Title: panC Pantothenate synthetase in Bordetella pertussis [Q7VSV1]

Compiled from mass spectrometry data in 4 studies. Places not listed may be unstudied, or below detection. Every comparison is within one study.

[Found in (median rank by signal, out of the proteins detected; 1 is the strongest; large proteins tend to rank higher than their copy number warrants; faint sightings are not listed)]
cultured cells	#280 of 1500 (4 studies, 59 to 510)

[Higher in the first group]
Bordetella pertussis Tohama I cultured in Steiner-Scholte medium | hfq deletion vs wild type, both in iron-depleted medium | 1.9-fold (n=4)

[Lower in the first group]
Bordetella pertussis Tohama I cultured in Steiner-Scholte medium | hfq deletion vs wild type, both in iron-replete medium | 1.7-fold (n=4)
Bordetella pertussis Tohama I cultured in Steiner-Scholte medium | iron-depleted vs iron-replete medium, wild type | 3.4-fold (n=4)
Bordetella pertussis Tohama I cells grown in Stainer-Scholte medium | RisR (BP3222) deletion vs wild type, both under virulent non-modulating conditions | 3.1-fold (n=5)